**Negative-mode lipid species in latex of Hevea pauciflora**

Latex was tapped from seven-year-old Hevea pauciflora trees kept in a Hevea species collection in Sumatra. These trees were rarely tapped and were sampled on the same morning as other Hevea species. Lipids were extracted with chloroform and methanol and identified by liquid chromatography–tandem mass spectrometry in negative ion mode. No preservatives were added to the latex.

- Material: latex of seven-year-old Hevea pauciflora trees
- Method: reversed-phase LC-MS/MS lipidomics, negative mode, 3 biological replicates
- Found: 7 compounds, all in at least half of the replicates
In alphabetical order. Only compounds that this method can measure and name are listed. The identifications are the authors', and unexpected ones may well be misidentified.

- FA 24:0;(2OH)
- PA 16:0_18:1
- PA 18:0_18:1
- PA 18:1_18:1
- PA 18:1_18:2
- PA 18:2_18:2
- PI 16:0_18:2

Phosphatidic acids with C16 and C18 acyl chains dominate the detected set. A phosphatidylinositol and 2-hydroxy lignoceric acid were also found. Triacylglycerols and other neutral lipids are not seen in this ionization mode.